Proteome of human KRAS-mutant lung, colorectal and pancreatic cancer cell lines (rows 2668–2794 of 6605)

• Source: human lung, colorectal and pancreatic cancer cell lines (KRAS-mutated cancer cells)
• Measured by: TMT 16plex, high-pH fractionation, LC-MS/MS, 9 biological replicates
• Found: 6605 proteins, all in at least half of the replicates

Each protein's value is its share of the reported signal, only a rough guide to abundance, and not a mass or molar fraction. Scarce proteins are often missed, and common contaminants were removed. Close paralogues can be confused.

Gene	Accession	Protein name	Share (ppm)
EEF2K	O00418	Eukaryotic elongation factor 2 kinase	88
SLC12A2	P55011	Solute carrier family 12 member 2	88
SAR1B	Q9Y6B6	Small COPII coat GTPase SAR1B	88
ERCC2	P18074	General transcription and DNA repair factor IIH helicase subunit XPD	88
TOR1AIP2	Q8NFQ8	Torsin-1A-interacting protein 2	88
ISOC2	Q96AB3	Isochorismatase domain-containing protein 2	88
UTP25	Q68CQ4	U3 small nucleolar RNA-associated protein 25 homolog	88
STX12	Q86Y82	Syntaxin-12	88
ARF5	P84085	ADP-ribosylation factor 5	88
KIF23	Q02241	Kinesin-like protein KIF23	88
PDCD10	Q9BUL8	Programmed cell death protein 10	88
RPL37	P61927	Large ribosomal subunit protein eL37	88
CARD11	Q9BXL7	Caspase recruitment domain-containing protein 11	88
UCK2	Q9BZX2	Uridine-cytidine kinase 2	88
MPHOSPH6	Q99547	M-phase phosphoprotein 6	88
RALB	P11234	Ras-related protein Ral-B	88
ATP5F1D	P30049	ATP synthase F(1) complex subunit delta, mitochondrial	88
CCNK	O75909	Cyclin-K	87
COIL	P38432	Coilin	87
IQGAP2	Q13576	Ras GTPase-activating-like protein IQGAP2	87
ZNHIT6	Q9NWK9	Box C/D snoRNA protein 1	87
IMPA1	P29218	Inositol monophosphatase 1	87
THADA	Q6YHU6	tRNA (32-2'-O)-methyltransferase regulator THADA	87
PSMG1	O95456	Proteasome assembly chaperone 1	87
POLR2J	P52435	DNA-directed RNA polymerase II subunit RPB11-a	87
STX5	Q13190	Syntaxin-5	87
CLP1	Q92989	Polyribonucleotide 5'-hydroxyl-kinase Clp1	87
ACSL1	P33121	Long-chain-fatty-acid--CoA ligase 1	87
LTN1	O94822	E3 ubiquitin-protein ligase listerin	87
CENPV	Q7Z7K6	Centromere protein V	87
GNAI2	P04899	Guanine nucleotide-binding protein G(i) subunit alpha-2	87
ETHE1	O95571	Persulfide dioxygenase ETHE1, mitochondrial	87
NHP2	Q9NX24	H/ACA ribonucleoprotein complex subunit 2	87
GPT2	Q8TD30	Alanine aminotransferase 2	87
ZC3H18	Q86VM9	Zinc finger CCCH domain-containing protein 18	87
TRIP6	Q15654	Thyroid receptor-interacting protein 6	86
RARS2	Q5T160	Probable arginine--tRNA ligase, mitochondrial	86
ENDOD1	O94919	Endonuclease domain-containing 1 protein	86
COX20	Q5RI15	Cytochrome c oxidase assembly protein COX20, mitochondrial	86
POLD2	P49005	DNA polymerase delta subunit 2	86
THOC7	Q6I9Y2	THO complex subunit 7	86
FLYWCH2	Q96CP2	FLYWCH family member 2	86
SDAD1	Q9NVU7	Protein SDA1 homolog	86
BCKDHA	P12694	2-oxoisovalerate dehydrogenase subunit alpha, mitochondrial	86
POMP	Q9Y244	Proteasome maturation protein	86
SPCS2	Q15005	Signal peptidase complex subunit 2	86
VPS18	Q9P253	Vacuolar protein sorting-associated protein 18 homolog	86
STK10	O94804	Serine/threonine-protein kinase 10	86
OVCA2	Q8WZ82	Esterase OVCA2	85
LRWD1	Q9UFC0	Leucine-rich repeat and WD repeat-containing protein 1	85
ARMC10	Q8N2F6	Armadillo repeat-containing protein 10	85
CD109	Q6YHK3	CD109 antigen	85
C17orf75	Q9HAS0	Protein Njmu-R1	85
FKBP11	Q9NYL4	Peptidyl-prolyl cis-trans isomerase FKBP11	85
PSPH	P78330	Phosphoserine phosphatase	85
ARGLU1	Q9NWB6	Arginine and glutamate-rich protein 1	85
NPM3	O75607	Nucleoplasmin-3	85
NELFE	P18615	Negative elongation factor E	85
ADD1	P35611	Alpha-adducin	85
LARP4	Q71RC2	La-related protein 4	85
POLR2L	P62875	DNA-directed RNA polymerases I, II, and III subunit RPABC5	85
POLR1G	O15446	DNA-directed RNA polymerase I subunit RPA34	85
COPS8	Q99627	COP9 signalosome complex subunit 8	85
FKBP14	Q9NWM8	Peptidyl-prolyl cis-trans isomerase FKBP14	85
ABHD10	Q9NUJ1	Palmitoyl-protein thioesterase ABHD10, mitochondrial	85
CLPTM1	O96005	Putative lipid scramblase CLPTM1	85
NUDT1	P36639	Oxidized purine nucleoside triphosphate hydrolase	85
RBM12B	Q8IXT5	RNA-binding protein 12B	85
GINS2	Q9Y248	DNA replication complex GINS protein PSF2	85
NHSL3	Q9P206	NHS-like protein 3	85
CSRP1	P21291	Cysteine and glycine-rich protein 1	84
YARS2	Q9Y2Z4	Tyrosine--tRNA ligase, mitochondrial	84
STX8	Q9UNK0	Syntaxin-8	84
EMC2	Q15006	ER membrane protein complex subunit 2	84
MRPS18A	Q9NVS2	Large ribosomal subunit protein mL66	84
SDHC	Q99643	Succinate dehydrogenase cytochrome b560 subunit, mitochondrial	84
PNO1	Q9NRX1	RNA-binding protein PNO1	84
C11orf68	Q9H3H3	UPF0696 protein C11orf68	84
WDR46	O15213	WD repeat-containing protein 46	84
MRPL53	Q96EL3	Large ribosomal subunit protein mL53	84
PLOD2	O00469	Procollagen-lysine,2-oxoglutarate 5-dioxygenase 2	84
PHF10	Q8WUB8	PHD finger protein 10	84
TTC4	O95801	Tetratricopeptide repeat protein 4	84
PFDN4	Q9NQP4	Prefoldin subunit 4	84
NMT2	O60551	Glycylpeptide N-tetradecanoyltransferase 2	84
EHHADH	Q08426	Peroxisomal bifunctional enzyme	84
BOD1L1	Q8NFC6	Biorientation of chromosomes in cell division protein 1-like 1	84
OCRL	Q01968	Inositol polyphosphate 5-phosphatase OCRL	84
INTS14	Q96SY0	Integrator complex subunit 14	84
TBC1D4	O60343	TBC1 domain family member 4	84
SMARCD2	Q92925	SWI/SNF-related matrix-associated actin-dependent regulator of chromatin subfamily D member 2	84
SREK1	Q8WXA9	Splicing regulatory glutamine/lysine-rich protein 1	84
OSBPL11	Q9BXB4	Oxysterol-binding protein-related protein 11	84
MRPL43	Q8N983	Large ribosomal subunit protein mL43	84
ECD	O95905	Protein ecdysoneless homolog	83
NDRG1	Q92597	Protein NDRG1	83
ADI1	Q9BV57	Acireductone dioxygenase	83
NUDT16	Q96DE0	U8 snoRNA-decapping enzyme	83
DCUN1D1	Q96GG9	DCN1-like protein 1	83
RIGI	O95786	Antiviral innate immune response receptor RIG-I	83
PREB	Q9HCU5	Guanine nucleotide-exchange factor SEC12	83
PHPT1	Q9NRX4	14 kDa phosphohistidine phosphatase	83
QSER1	Q2KHR3	Glutamine and serine-rich protein 1	83
SYNJ2	O15056	Synaptojanin-2	83
HIP1R	O75146	Huntingtin-interacting protein 1-related protein	83
FBXO22	Q8NEZ5	F-box only protein 22	83
ASAP1	Q9ULH1	Arf-GAP with SH3 domain, ANK repeat and PH domain-containing protein 1	83
INTS4	Q96HW7	Integrator complex subunit 4	83
DDHD2	O94830	Triacylglycerol hydrolase DDHD2	83
RCL1	Q9Y2P8	RNA 3'-terminal phosphate cyclase-like protein	83
TUFT1	Q9NNX1	Tuftelin	83
ARPC1A	Q92747	Actin-related protein 2/3 complex subunit 1A	83
THOC6	Q86W42	THO complex subunit 6	83
PDCD4	Q53EL6	Programmed cell death protein 4	83
SNX17	Q15036	Sorting nexin-17	83
RELCH	Q9P260	RAB11-binding protein RELCH	82
STRIP1	Q5VSL9	Striatin-interacting protein 1	82
SNX27	Q96L92	Sorting nexin-27	82
DCAF7	P61962	DDB1- and CUL4-associated factor 7	82
NT5C	Q8TCD5	5'(3')-deoxyribonucleotidase, cytosolic type	82
TOM1L1	O75674	TOM1-like protein 1	82
NCOA5	Q9HCD5	Nuclear receptor coactivator 5	82
OGFR	Q9NZT2	Opioid growth factor receptor	82
VTA1	Q9NP79	Vacuolar protein sorting-associated protein VTA1 homolog	82
MRPL54	Q6P161	Large ribosomal subunit protein mL54	82
PPP3R1	P63098	Calcineurin subunit B type 1	82
TIMM8A	O60220	Mitochondrial import inner membrane translocase subunit Tim8 A	82